**Vanillic alcohol sulfate**

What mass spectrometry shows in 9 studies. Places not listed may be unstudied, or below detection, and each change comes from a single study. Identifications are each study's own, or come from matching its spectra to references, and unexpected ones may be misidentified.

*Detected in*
• blood plasma (Homo sapiens) [3 studies]
• urine (Homo sapiens) [2 studies]
• feces (Mus musculus) [1 study]
• cecum (Mus musculus with Escherichia coli) [1 study]
• cecal contents (Mus musculus) [1 study]
• proximal small intestine contents (Mus musculus) [1 study]
• mid small intestine contents (Mus musculus) [1 study]
• distal small intestine contents (Mus musculus) [1 study]

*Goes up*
• amoxicillin vs vehicle — luminal contents of the cecum of C57BL/6 mice — 3.3x (n=6)
• amoxicillin vs vehicle — luminal contents of the distal small intestine of C57BL/6 mice — 4.2x (n=6)

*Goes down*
• during COVID-19 vs before COVID-19 diagnosis — plasma of patients with COVID-19 — 1.7x (n=86)